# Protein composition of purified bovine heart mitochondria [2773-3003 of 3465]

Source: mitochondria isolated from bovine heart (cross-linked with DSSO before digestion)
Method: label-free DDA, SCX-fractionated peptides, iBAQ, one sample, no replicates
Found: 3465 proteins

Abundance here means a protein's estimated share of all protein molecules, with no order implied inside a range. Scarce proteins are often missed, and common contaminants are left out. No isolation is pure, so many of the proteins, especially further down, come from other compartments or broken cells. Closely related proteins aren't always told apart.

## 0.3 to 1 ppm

| Gene name | Name |
| --- | --- |
| A1L573 | Fibronectin type-III domain-containing protein |
| ABCA6 | ATP binding cassette subfamily A member 6 |
| ABCE1 | ABCE1 protein |
| ABI1 | Abl interactor 1 |
| ACOT4 | Uncharacterized protein |
| ACOX1 | Peroxisomal acyl-coenzyme A oxidase 1 |
| ADCY5 | Adenylate cyclase |
| AFAP1L2 | Actin filament-associated protein 1-like 2 |
| ALAS1 | 5-aminolevulinate synthase, non-specific, mitochondrial |
| ALG5 | ALG5, dolichyl-phosphate beta-glucosyltransferase |
| ALG9 | Mannosyltransferase |
| ANKRD2 | Ankyrin repeat domain 2 |
| ANKS1A | Ankyrin repeat and sterile alpha motif domain containing 1A |
| ANO6 | Anoctamin |
| ANXA9 | Annexin A9 |
| AP1B1 | AP complex subunit beta |
| APLP2 | Amyloid beta precursor like protein 2 |
| ARFGAP2 | ADP-ribosylation factor GTPase-activating protein 2 |
| ARHGEF1 | Rho guanine nucleotide exchange factor 1 |
| ARID1A | AT-rich interaction domain 1A |
| ARRB1 | Beta-arrestin-1 |
| ASAP3 | ArfGAP with SH3 domain, ankyrin repeat and PH domain 3 |
| ATE1 | Arginyl-tRNA--protein transferase 1 |
| ATP13A1 | Cation-transporting ATPase |
| ATP2B1 | Calcium-transporting ATPase |
| ATXN2 | Ataxin 2 |
| AXL | AXL receptor tyrosine kinase |
| BTNL9 | BTNL9 protein |
| BUB3 | Mitotic checkpoint protein BUB3 |
| C1GALT1 | Glycoprotein-N-acetylgalactosamine 3-beta-galactosyltransferase 1 |
| C5 | Complement C5a anaphylatoxin |
| CAB39 | Calcium-binding protein 39 |
| CADM1 | Cell adhesion molecule 1 |
| CAMK2G | Calcium/calmodulin dependent protein kinase II gamma |
| CAMLG | Calcium signal-modulating cyclophilin ligand |
| CCNYL1 | Cyclin Y like 1 |
| CCT7 | T-complex protein 1 subunit eta |
| CD2AP | CD2 associated protein |
| CFI | Complement factor I |
| CHD4 | Chromodomain helicase DNA binding protein 4 |
| CLIP1 | CAP-Gly domain containing linker protein 1 |
| CLPTM1 | Putative lipid scramblase CLPTM1 |
| CNDP2 | Cytosolic non-specific dipeptidase |
| CNPY3 | Protein canopy homolog 3 |
| COL1A1 | Collagen alpha-1(I) chain |
| COMMD10 | COMM domain containing 10 |
| COPG2 | Coatomer subunit gamma-2 |
| COPS4 | COP9 signalosome complex subunit 4 |
| CSPG4 | Chondroitin sulfate proteoglycan 4 |
| CST6 | Cystatin E/M |
| CUL2 | Cullin 2 |
| CUX1 | Cut like homeobox 1 |
| DAAM1 | Dishevelled associated activator of morphogenesis 1 |
| DARS1 | Aspartate--tRNA ligase, cytoplasmic |
| DDRGK1 | DDRGK domain-containing protein 1 |
| DHX30 | ATP-dependent RNA helicase DHX30 |
| DMPK | DM1 protein kinase |
| DST | Uncharacterized protein |
| DYNC1I1 | Cytoplasmic dynein 1 intermediate chain 1 |
| ECE1 | Endothelin-converting enzyme 1 |
| EEPD1 | Endonuclease/exonuclease/phosphatase family domain-containing protein 1 |
| EHBP1 | EH domain binding protein 1 |
| EIF2A | Eukaryotic translation initiation factor 2A |
| EIF3H | Eukaryotic translation initiation factor 3 subunit H |
| EIF4B | Eukaryotic translation initiation factor 4B |
| EIF5B | Eukaryotic translation initiation factor 5B |
| EIPR1 | EARP complex and GARP complex interacting protein 1 |
| EML1 | Echinoderm microtubule associated protein like 1 |
| ENPEP | Glutamyl aminopeptidase |
| EPB41L1 | Erythrocyte membrane protein band 4.1 like 1 |
| EXOC3 | Exocyst complex component 3 |
| EXOC6B | Exocyst complex component |
| FAM120A | Constitutive coactivator of PPAR-gamma-like protein 1 |
| FAM177A1 | Protein FAM177A1 |
| FAM20B | FAM20B, glycosaminoglycan xylosylkinase |
| FBLN1 | Fibulin-1 |
| FBXO40 | F-box protein 40 |
| FMNL1 | Formin like 1 |
| FMR1 | Fragile X mental retardation 1 |
| FOLH1B | Uncharacterized protein |
| FRMD3 | FERM domain containing 3 |
| FRY | FRY microtubule binding protein |
| FYCO1 | FYVE and coiled-coil domain containing 1 |
| FYN | Tyrosine-protein kinase Fyn |
| GHDC | GH3 domain containing |
| GIT1 | GIT ArfGAP 1 |
| GLYR1 | Cytokine-like nuclear factor N-PAC |
| GOPC | Golgi associated PDZ and coiled-coil motif containing |
| GPX8 | Probable glutathione peroxidase 8 |
| GSPT1 | G1 to S phase transition 1 |
| GTPBP3 | GTP binding protein 3, mitochondrial |
| GYS1 | Glycogen [starch] synthase, muscle |
| HINT1 | Adenosine 5'-monophosphoramidase HINT1 |
| HNRNPD | Heterogeneous nuclear ribonucleoprotein D |
| HOMER2 | Homer homolog 2 (Drosophila) |
| HP | Haptoglobin |
| HSPA4 | Heat shock protein family A (Hsp70) member 4 |
| HYAL2 | Hyaluronidase-2 |
| ICOSLG | Ig-like domain-containing protein |
| IFI16 | Uncharacterized protein |
| IGBP1 | IGBP1 protein |
| IRAG1 | Inositol 1,4,5-triphosphate receptor associated 1 |
| KPNA6 | Importin subunit alpha-7 |
| LACTB2 | Endoribonuclease LACTB2 |
| LAMA5 | Laminin subunit alpha 5 |
| LAMTOR3 | Ragulator complex protein LAMTOR3 |
| LBP | Lipopolysaccharide-binding protein |
| LOC507443 | Beta_elim_lyase domain-containing protein |
| LOC525947 | Inhibitor of carbonic anhydrase |
| LYAR | Ly1 antibody reactive |
| MAP3K5 | Mitogen-activated protein kinase kinase kinase 5 |
| MAPRE1 | Microtubule-associated protein RP/EB family member 1 |
| MCAM | Uncharacterized protein |
| MED4 | Mediator of RNA polymerase II transcription subunit 4 |
| MFAP5 | Microfibrillar-associated protein 5 |
| MGARP | Protein MGARP |
| MIB1 | Mindbomb E3 ubiquitin protein ligase 1 |
| MIGA2 | Mitoguardin 2 |
| MMS19 | MMS19 nucleotide excision repair protein homolog |
| MPRIP | Myosin phosphatase Rho interacting protein |
| MTERF1 | Mitochondrial transcription termination factor 1 |
| MTIF3 | Translation initiation factor IF-3, mitochondrial |
| MTMR9 | Myotubularin-related protein 9 |
| MTO1 | Mitochondrial tRNA translation optimization 1 |
| NANS | N-acetylneuraminate synthase |
| NELFB | Negative elongation factor complex member B |
| NGFR | Nerve growth factor receptor |
| NHLRC2 | NHL repeat-containing protein 2 |
| NHP2 | H/ACA ribonucleoprotein complex subunit 2 |
| NOP56 | Nucleolar protein 56 |
| NOP58 | NOP58 ribonucleoprotein |
| NRAC | Nutritionally-regulated adipose and cardiac-enriched protein homolog |
| NRBP1 | Nuclear receptor binding protein 1 |
| NUMB | NUMB, endocytic adaptor protein |
| NUP133 | Nucleoporin 133 |
| OCIAD2 | OCIA domain-containing protein 2 |
| OPTN | Optineurin |
| OSBPL11 | Oxysterol-binding protein |
| P52898 | Dihydrodiol dehydrogenase 3 |
| PALLD | Palladin, cytoskeletal associated protein |
| PCK2 | Phosphoenolpyruvate carboxykinase 2, mitochondrial |
| PDPK1 | Protein kinase domain-containing protein |
| PEX19 | Peroxisomal biogenesis factor 19 |
| PFKP | ATP-dependent 6-phosphofructokinase |
| PGP | Glycerol-3-phosphate phosphatase |
| PHLDB2 | Pleckstrin homology like domain family B member 2 |
| PIP4K2B | Phosphatidylinositol-5-phosphate 4-kinase type 2 beta |
| PIP4K2C | Phosphatidylinositol 5-phosphate 4-kinase type-2 gamma |
| PITHD1 | MGC159500 protein |
| PLCD1 | 1-phosphatidylinositol 4,5-bisphosphate phosphodiesterase delta-1 |
| PLXDC2 | Plexin domain containing 2 |
| PLXNA2 | Sema domain-containing protein |
| PLXND1 | Plexin D1 |
| POLR2A | DNA-directed RNA polymerase II subunit RPB1 |
| PPP2R5E | Serine/threonine-protein phosphatase 2A 56 kDa regulatory subunit epsilon isoform |
| PPP6R1 | Protein phosphatase 6 regulatory subunit 1 |
| PRKCB/PRKCA | Protein kinase C beta type |
| PROCR | Endothelial protein C receptor |
| PRPF3 | U4/U6 small nuclear ribonucleoprotein Prp3 |
| PRUNE1 | Exopolyphosphatase PRUNE1 |
| PSMC2 | 26S proteasome regulatory subunit 7 |
| PSMD6 | 26S proteasome non-ATPase regulatory subunit 6 |
| PTPN12 | Tyrosine-protein phosphatase non-receptor type 12 |
| PTPRA | Receptor-type tyrosine-protein phosphatase alpha |
| PYGL | Glycogen phosphorylase, liver form |
| QSOX2 | Sulfhydryl oxidase |
| RAB3GAP1 | RAB3 GTPase activating protein catalytic subunit 1 |
| RAC2 | Ras-related C3 botulinum toxin substrate 2 |
| RAD21 | Double-strand-break repair protein rad21 homolog |
| RANGAP1 | Ran GTPase activating protein 1 |
| RBPMS2 | RNA binding protein, mRNA processing factor 2 |
| RHOJ | RHOJ protein |
| RIPOR1 | PL48 domain-containing protein |
| RMDN2 | Regulator of microtubule dynamics protein 2 |
| RNPEP | Leuk-A4-hydro_C domain-containing protein |
| ROCK2 | Rho-associated protein kinase 2 |
| RSAD1 | Radical S-adenosyl methionine domain-containing protein 1, mitochondrial |
| RSF1 | Remodeling and spacing factor 1 |
| SAR1A | Small COPII coat GTPase SAR1A |
| SEC11C | Signal peptidase complex catalytic subunit SEC11 |
| SEC16A | Protein transport protein sec16 |
| SERPINA3-5 | Serpin A3-5 |
| SF3B3 | Splicing factor 3B subunit 3 |
| SH3D19 | SH3 domain containing 19 |
| SH3GLB2 | Endophilin-B2 |
| SH3RF2 | SH3 domain containing ring finger 2 |
| SHANK3 | SH3 and multiple ankyrin repeat domains 3 |
| SIPA1 | SIPA1 protein |
| SLC44A1 | Solute carrier family 44 member 1 |
| SMARCC2 | SWI/SNF related, matrix associated, actin dependent regulator of chromatin subfamily c member 2 |
| SNX5 | Sorting nexin-5 |
| SNX6 | Sorting nexin 6 |
| SORT1 | Sortilin |
| SPARCL1 | SPARC like 1 |
| SPCS2 | Signal peptidase complex subunit 2 |
| SRP54 | Signal recognition particle subunit SRP54 |
| SRP72 | Signal recognition particle subunit SRP72 |
| STAMBP | STAM binding protein |
| STK10 | Serine/threonine-protein kinase 10 |
| STRAP | Serine-threonine kinase receptor-associated protein |
| SWAP70 | Switch-associated protein 70 |
| SYNC | Syncoilin, intermediate filament protein |
| SYNE3 | Spectrin repeat containing nuclear envelope family member 3 |
| SYNPO2 | SYNPO2 protein |
| TCOF1 | Treacle ribosome biogenesis factor 1 |
| TEX2 | Testis expressed 2 |
| TGFB1I1 | Transforming growth factor beta-1-induced transcript 1 protein |
| TM9SF1 | Transmembrane 9 superfamily member 1 |
| TMEM87A | TMEM87A protein |
| TOM1 | Target of myb1 membrane trafficking protein |
| TOP1 | DNA topoisomerase I |
| TRIM54 | Tripartite motif-containing protein 54 |
| TSN | Translin |
| TTLL12 | Tubulin tyrosine ligase like 12 |
| TXNL1 | Thioredoxin like 1 |
| UBA1 | Ubiquitin-like modifier-activating enzyme 1 |
| USP10 | Ubiquitin carboxyl-terminal hydrolase 10 |
| USP2 | Ubiquitin carboxyl-terminal hydrolase 2 |
| USP30 | Ubiquitin carboxyl-terminal hydrolase |
| VPS11 | Vacuolar protein sorting-associated protein 11 homolog |
| VPS41 | Vacuolar protein sorting-associated protein 41 homolog |
| VPS4B | Vacuolar protein sorting-associated protein 4B |
| VSIR | V-set immunoregulatory receptor |
| VWF | von Willebrand factor |
| WASHC4 | WASH complex subunit 4 |
| WDR26 | WD repeat domain 26 |
| XRCC5 | X-ray repair cross complementing 5 |
| YY1 | YY1 protein |
| ZC3HAV1 | Zinc finger CCCH-type containing, antiviral 1 |
| ZNF787 | Zinc finger protein 787 |
| ZW10 | Centromere/kinetochore protein zw10 |